== At5g24010 Probable receptor-like protein kinase At5g24010 in Arabidopsis thaliana ==

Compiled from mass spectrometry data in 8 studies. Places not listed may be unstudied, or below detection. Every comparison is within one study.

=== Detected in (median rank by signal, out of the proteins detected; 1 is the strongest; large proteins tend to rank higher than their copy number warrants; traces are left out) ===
* cultured cells: #2300 of 3500 (1 study)
* root: #3800 of 7600 (3 studies, 3200 to 4400)
* seed: #4200 of 7800 (1 study)
* seedling: #3700 of 5800 (1 study)

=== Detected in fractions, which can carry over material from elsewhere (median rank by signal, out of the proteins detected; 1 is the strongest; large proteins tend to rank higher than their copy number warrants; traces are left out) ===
* cultured cells, clathrin-coated vesicles: #160 of 3400 (1 study)

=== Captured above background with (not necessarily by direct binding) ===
* FER-GFP pull-down vs Lti6b-GFP pull-down, both infected with powdery mildew, in anti-GFP pull-downs from rosettes of 5-week-old Arabidopsis thaliana Col-0 plants: quantified only in FER mildew (n=4)

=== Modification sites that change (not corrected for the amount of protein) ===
* S442 phosphorylation (Q9FLW0): phosphite vs phosphate-starved, in Arabidopsis thaliana suspension cell cultures: 16× higher (n=3)
* S468 phosphorylation (Q9FLW0): phosphate vs phosphate-starved, in Arabidopsis thaliana suspension cell cultures: 7.1× higher (n=4)
* S468 phosphorylation (Q9FLW0): phosphite vs phosphate-starved, in Arabidopsis thaliana suspension cell cultures: 10× higher (n=3)
* S469 phosphorylation (Q9FLW0): phosphate vs phosphate-starved, in Arabidopsis thaliana suspension cell cultures: 8.3× higher (n=4)
* S469 phosphorylation (Q9FLW0): phosphite vs phosphate-starved, in Arabidopsis thaliana suspension cell cultures: 14× higher (n=3)
* T449 phosphorylation (Q9FLW0): phosphate vs phosphate-starved, in Arabidopsis thaliana suspension cell cultures: 5× higher (n=4)
* T449 phosphorylation (Q9FLW0): phosphite vs phosphate-starved, in Arabidopsis thaliana suspension cell cultures: 18× higher (n=3)